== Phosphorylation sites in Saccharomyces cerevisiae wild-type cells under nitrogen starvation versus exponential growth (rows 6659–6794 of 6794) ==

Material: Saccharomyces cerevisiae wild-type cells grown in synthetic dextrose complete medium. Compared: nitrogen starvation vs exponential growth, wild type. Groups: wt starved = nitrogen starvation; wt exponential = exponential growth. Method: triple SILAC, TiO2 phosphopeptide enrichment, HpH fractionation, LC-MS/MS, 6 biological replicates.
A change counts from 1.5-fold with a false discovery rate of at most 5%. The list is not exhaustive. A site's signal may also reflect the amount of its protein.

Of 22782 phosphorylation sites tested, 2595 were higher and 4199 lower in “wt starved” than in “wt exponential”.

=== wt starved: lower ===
gene_name,residue,protein_id,description,fold_change,replicates_agreeing
CCH1,S132,P50077,Calcium-channel protein CCH1,1.5x,6/6
GTT3,S72,P39996,Glutathione transferase 3,1.5x,3/3
TRS120,S239,Q04183,Trafficking protein particle complex II-specific subunit 120,1.5x,4/4
PAB1,T102,P04147,"Polyadenylate-binding protein, cytoplasmic and nuclear",1.5x,5/5
RHO5,S68,P53879,GTP-binding protein RHO5,1.5x,2/2
PIF1,S184,P07271,ATP-dependent DNA helicase PIF1,1.5x,5/5
COF1,S2,Q03048,Cofilin,1.5x,2/2
CUE2,T308,P36075,Endonuclease CUE2,1.5x,2/2
SPC29,S4,P33419,Spindle pole component 29,1.5x,6/6
SEC2,T724,P17065,Rab guanine nucleotide exchange factor SEC2,1.5x,6/6
YGR042W,T141,P53227,Uncharacterized protein YGR042W,1.5x,6/6
NBA1,S180,Q08229,Protein NBA1,1.5x,3/3
REG1,S936,Q00816,Resistance to glucose repression protein 1,1.5x,3/3
EAF1,T94,Q06337,Chromatin modification-related protein EAF1,1.5x,5/5
ALY2,S615,P47029,Arrestin-related trafficking adapter 3,1.5x,4/4
BIR1,T694 and/or S696,P47134,Chromosomal passenger complex protein BIR1,1.5x,4/4
NBA1,S26,Q08229,Protein NBA1,1.5x,5/5
ZDS2,S267,P54786,Protein ZDS2,1.5x,6/6
GYL1,T185,Q04322,Probable GTPase-activating protein GYL1,1.5x,6/6
SEF1,T1110,P34228,Putative transcription factor SEF1,1.5x,5/5
YCR023C,S603,P25351,Major facilitator superfamily domain-containing protein YCR023C,1.5x,6/6
FYV8,S134,P46949,Protein FYV8,1.5x,6/6
GDE1,S965,Q02979,Glycerophosphocholine phosphodiesterase GDE1,1.5x,4/4
KEL1,T35,P38853,Kelch repeat-containing protein 1,1.5x,6/6
SBE2,S281,P42223,Protein SBE2,1.5x,6/6
NBA1,S218,Q08229,Protein NBA1,1.5x,6/6
TGL5,S620,Q12043,Triacylglycerol lipase 5,1.5x,2/2
KSP1,S903,P38691,Serine/threonine-protein kinase KSP1,1.5x,6/6
MSG5,T437,P38590,Tyrosine-protein phosphatase MSG5,1.5x,6/6
YPL150W,T422,Q12152,Putative serine/threonine-protein kinase YPL150W,1.5x,6/6
SEC16,S1511,P48415,COPII coat assembly protein SEC16,1.5x,6/6
MSN4,S371,P33749,Zinc finger protein MSN4,1.5x,4/4
LRO1,S50,P40345,Phospholipid:diacylglycerol acyltransferase,1.5x,6/6
IRC8,S220,P47046,Uncharacterized protein IRC8,1.5x,2/2
DSF2,S132,P38213,Protein DSF2,1.5x,2/2
HSL1,S641,P34244,Probable serine/threonine-protein kinase HSL1,1.5x,6/6
NUP2,S370,P32499,Nucleoporin NUP2,1.5x,2/2
KIN82,S206,P25341,Serine/threonine-protein kinase KIN82,1.5x,6/6
FIN1,S134,Q03898,Filament protein FIN1,1.5x,6/6
LYP1,S24,P32487,Lysine-specific permease,1.5x,3/3
REB1,S383,P21538,DNA-binding protein REB1,1.5x,3/3
YMR102C,T788,Q03177,WD repeat-containing protein YMR102C,1.5x,4/4
SHE1,S271,P38200,Mitotic spindle-associated protein SHE1,1.5x,6/6
FYV8,S522,P46949,Protein FYV8,1.5x,6/6
ASK10,S947,P48361,Activator of SKN7 protein 10,1.5x,2/2
SUP35,S149,P05453,Eukaryotic peptide chain release factor GTP-binding subunit,1.5x,6/6
UTP15,S347,Q04305,U3 small nucleolar RNA-associated protein 15,1.5x,2/2
SVL3,S494,Q03088,Styryl dye vacuolar localization protein 3,1.5x,6/6
GPC1,S398,P48236,Glycerophosphocholine acyltransferase 1,1.5x,6/6
ZDS2,T265,P54786,Protein ZDS2,1.5x,2/2
AVT3,S119,P36062,Vacuolar amino acid transporter 3,1.5x,6/6
BUD4,S672,P47136,Bud site selection protein 4,1.5x,2/2
ALK1,S446,P43633,Serine/threonine-protein kinase Haspin homolog ALK1,1.5x,4/4
DPH2,S12,P32461,2-(3-amino-3-carboxypropyl)histidine synthase subunit 2,1.5x,3/3
ESC1,T1360,Q03661,Silent chromatin protein ESC1,1.5x,5/5
PSD2,S1108,P53037,Phosphatidylserine decarboxylase proenzyme 2,1.5x,6/6
STE20,T216,Q03497,Serine/threonine-protein kinase STE20,1.5x,4/4
BUD3,S1559,P25558,Bud site selection protein 3,1.5x,6/6
UME6,S280,P39001,Transcriptional regulatory protein UME6,1.5x,2/2
YSP2,S44,Q06681,Membrane-anchored lipid-binding protein YSP2,1.5x,3/3
TY1B-BL,S1095,Q12490,Transposon Ty1-BL Gag-Pol polyprotein,1.5x,6/6
NUP159,S819,P40477,Nucleoporin NUP159,1.5x,6/6
BRL1,S40,P38770,Nucleus export protein BRL1,1.5x,4/4
SPA2,S4,P23201,Protein SPA2,1.5x,2/2
CIT2,S21,P08679,"Citrate synthase, peroxisomal",1.5x,6/6
YPL150W,S415,Q12152,Putative serine/threonine-protein kinase YPL150W,1.5x,4/4
DID2,S74,P69771,Vacuolar protein-sorting-associated protein 46,1.5x,4/4
ALR1,S670,Q08269,Magnesium transporter ALR1,1.5x,6/6
NCE102,T169,Q12207,Non-classical export protein 2,1.5x,5/5
MBF1,S50,O14467,Multiprotein-bridging factor 1,1.5x,3/3
SKG1,S215,P36169,Suppressor of lethality of KEX2 GAS1 double null mutant protein 1,1.5x,6/6
SND1,S412,Q04007,SRP-independent targeting protein 1,1.5x,5/5
MRD1,S481,Q06106,Multiple RNA-binding domain-containing protein 1,1.5x,2/2
TOS4,S78,Q06266,Protein TOS4,1.5x,5/5
SLI15,S268,P38283,Inner centromere protein SLI15,1.5x,6/6
CBK1,S711,P53894,Serine/threonine-protein kinase CBK1,1.5x,5/5
SAS4,S225,Q04003,Something about silencing protein 4,1.5x,6/6
NDD1,S254,Q08887,Nuclear division defective protein 1,1.5x,6/6
RGA1,S559,P39083,Rho-type GTPase-activating protein 1,1.5x,6/6
YPL247C,S61,Q12523,WD repeat-containing protein YPL247C,1.5x,6/6
ROM2,S289,P51862,RHO1 GDP-GTP exchange protein 2,1.5x,6/6
YBR197C,S18,P38306,Uncharacterized protein YBR197C,1.5x,2/2
SGM1,S571,P47166,Protein SGM1,1.5x,6/6
ATG36,S13,P46983,Autophagy-related protein 36,1.5x,4/4
CDC4,S71,P07834,Cell division control protein 4,1.5x,3/3
UTR1,S61,P21373,NAD(+) kinase,1.5x,4/4
PBP1,S442,P53297,PAB1-binding protein 1,1.5x,6/6
SKT5,S134,P34226,Chitin synthase regulator SKT5,1.5x,4/5
KIP2,S18,P28743,Kinesin-like protein KIP2,1.5x,4/4
RIF1,S1341,P29539,Telomere length regulator protein RIF1,1.5x,5/5
PKC1,S566,P24583,Protein kinase C-like 1,1.5x,4/4
MDS3,S1387,P53094,Negative regulator of sporulation MDS3,1.5x,6/6
YSP2,S1243,Q06681,Membrane-anchored lipid-binding protein YSP2,1.5x,6/6
YPL150W,S8,Q12152,Putative serine/threonine-protein kinase YPL150W,1.5x,6/6
NSP1,S696,P14907,Nucleoporin NSP1,1.5x,3/3
RGD1,S443,P38339,RHO GTPase-activating protein RGD1,1.5x,2/2
TGL5,S624,Q12043,Triacylglycerol lipase 5,1.5x,2/2
NET1,T676,P47035,Nucleolar protein NET1,1.5x,6/6
ADE13,T239,Q05911,Adenylosuccinate lyase,1.5x,2/2
BZZ1,S476,P38822,Protein BZZ1,1.5x,6/6
GVP36,S34,P40531,Protein GVP36,1.5x,4/4
DID2,S93,P69771,Vacuolar protein-sorting-associated protein 46,1.5x,5/5
DBF4,T621,P32325,DDK kinase regulatory subunit DBF4,1.5x,3/3
TY2B-LR1,S1019,P0C2J3,Transposon Ty2-LR1 Gag-Pol polyprotein,1.5x,3/3
YCF1,T911,P39109,Metal resistance protein YCF1,1.5x,6/6
APC9,S94,Q12107,Anaphase-promoting complex subunit 9,1.5x,6/6
LRS4,S307,Q04087,Monopolin complex subunit LRS4,1.5x,6/6
SAC3,S4,P46674,Nuclear mRNA export protein SAC3,1.5x,6/6
YDR239C,S459,Q03780,Uncharacterized protein YDR239C,1.5x,6/6
POM34,T221,Q12445,Nucleoporin POM34,1.5x,6/6
BUD4,T816,P47136,Bud site selection protein 4,1.5x,5/5
SYG1,S44,P40528,Protein SYG1,1.5x,6/6
SSK2,S78,P53599,MAP kinase kinase kinase SSK2,1.5x,5/5
KNS1,S185,P32350,Dual specificity protein kinase KNS1,1.5x,6/6
BCK1,T746,Q01389,Serine/threonine-protein kinase BCK1/SLK1/SSP31,1.5x,5/5
ALY1,S596,P36117,Arrestin-related trafficking adapter 6,1.5x,4/4
MET30,S71,P39014,F-box protein MET30,1.5x,6/6
BEM2,T1049,P39960,GTPase-activating protein BEM2/IPL2,1.5x,6/6
NUP60,T245,P39705,Nucleoporin NUP60,1.5x,5/5
YDL180W,S250,Q12301,Uncharacterized membrane protein YDL180W,1.5x,6/6
IES2,S292,P40154,Ino eighty subunit 2,1.5x,2/2
HOF1,S421,Q05080,Cytokinesis protein 2,1.5x,6/6
VTC5,S238,P38966,Vacuole transporter chaperone complex subunit 5,1.5x,6/6
NDD1,S370,Q08887,Nuclear division defective protein 1,1.5x,5/5
PUF4,S481,P25339,Pumilio homology domain family member 4,1.5x,5/5
DOT6,T511,P40059,Transcriptional regulatory protein DOT6,1.5x,4/4
PRE5,T12,P40302,Proteasome subunit alpha type-6,1.5x,2/2
BBP1,S194,Q12365,Spindle pole component BBP1,1.5x,6/6
LAM5,T165,P43560,Membrane-anchored lipid-binding protein LAM5,1.5x,6/6
BUD3,S1500,P25558,Bud site selection protein 3,1.5x,6/6
SAC3,T655,P46674,Nuclear mRNA export protein SAC3,1.5x,5/5
PSK1,S656,P31374,Serine/threonine-protein kinase PSK1,1.5x,6/6
SLX5,S268,P32828,E3 ubiquitin-protein ligase complex SLX5-SLX8 subunit SLX5,1.5x,5/5
LHP1,S2,P33399,La protein homolog,1.5x,2/2
IRC24,S223,P40580,Benzil reductase ((S)-benzoin forming) IRC24,1.5x,5/5
BIK1,S117,P11709,Nuclear fusion protein BIK1,1.5x,6/6